**PE P-16:0_20:2**

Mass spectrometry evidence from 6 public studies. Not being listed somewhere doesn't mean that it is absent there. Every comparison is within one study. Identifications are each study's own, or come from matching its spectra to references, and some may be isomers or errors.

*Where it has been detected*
  HEK293 cells (Homo sapiens)  1 study
  MCF-7 cells (Homo sapiens)  1 study
  A549 cells (Homo sapiens)  1 study
  adrenal gland (Mus musculus)  1 study
  bone marrow-derived macrophages (Mus musculus)  1 study
  liver (Mus musculus)  1 study
  embryonic fibroblasts (Mus musculus)  1 study

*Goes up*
  TLR2 ligand (48 h) vs untreated [bone marrow-derived macrophages from male C57BL/6J mice]: 1.8-fold (n=4)
  TLR7 ligand (48 h) vs untreated [bone marrow-derived macrophages from male C57BL/6J mice]: 2.4-fold (n=4)
  TLR9 ligand (48 h) vs untreated [bone marrow-derived macrophages from male C57BL/6J mice]: 2.4-fold (n=4)
  TLR7 ligand (48 h) vs no ligand, both preloaded with acetylated LDL [bone marrow-derived macrophages from male C57BL/6J mice]: 1.8-fold (n=4)
  TLR9 ligand (48 h) vs no ligand, both preloaded with acetylated LDL [bone marrow-derived macrophages from male C57BL/6J mice]: 1.8-fold (n=4)
  TLR2 ligand (48 h) vs untreated [bone marrow-derived macrophages differentiated in culture from C57BL/6J mice]: 1.7-fold (n=4)
  TLR7 ligand (48 h) vs untreated [bone marrow-derived macrophages differentiated in culture from C57BL/6J mice]: 2.2-fold (n=4)
  TLR9 ligand (48 h) vs untreated [bone marrow-derived macrophages differentiated in culture from C57BL/6J mice]: 1.8-fold (n=4)
  TLR3 ligand (48 h) vs untreated, TRIF knockout [bone marrow-derived macrophages from C57BL/6J mice]: 1.6-fold (n=4)
  TLR2 ligand (48 h) vs untreated [bone marrow-derived macrophages from C57BL/6J mice]: 1.5-fold (n=4)
  chronic 10% CCl4 vs olive oil control [liver of adult male mice]: 1.7-fold (n=6)
  acute 1% CCl4 vs olive oil control [liver of adult male mice]: 1.6-fold (n=6)

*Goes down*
  TLR3 ligand (48 h) vs untreated [bone marrow-derived macrophages differentiated in culture from C57BL/6J mice]: 2.1-fold (n=4)
  TLR4 ligand plus interferon-gamma vs untreated, in IFNAR knockout cells [bone marrow-derived macrophages from C57BL/6J mice, IFNAR knockout]: 1.7-fold (n=4)